Amuc_1074 – Sulfatase, Akkermansia muciniphila

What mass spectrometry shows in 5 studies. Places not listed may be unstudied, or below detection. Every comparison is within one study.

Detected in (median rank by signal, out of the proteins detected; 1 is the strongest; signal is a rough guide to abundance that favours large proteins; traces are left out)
• cultured cells	no. 280 of 710 (3 studies, 160 to 360)
• feces (Mus musculus with Bacteroides caecimuris with Akkermansia muciniphila)	no. 1200 of 3900 (1 study)

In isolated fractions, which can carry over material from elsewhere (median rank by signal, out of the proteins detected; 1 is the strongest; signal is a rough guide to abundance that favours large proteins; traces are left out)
• cultured cells, EV-free supernatant	no. 250 of 1000 (1 study)

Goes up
• added Akkermansia muciniphila vs Bacteroides caecimuris alone, in control mice, in feces of gnotobiotic mice colonized with Bacteroides caecimuris: quantified only in wild type, +Akkermansia (n=6)
• added Akkermansia muciniphila vs Bacteroides caecimuris alone, in Hsp60-deleted mice, in feces of gnotobiotic mice colonized with Bacteroides caecimuris: quantified only in Hsp60 deletion, +Akkermansia (n=6)

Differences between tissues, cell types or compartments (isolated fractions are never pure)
• extracellular vesicles vs EV-free supernatant, in secreted fractions of Akkermansia muciniphila culture medium: 13x lower (n=3)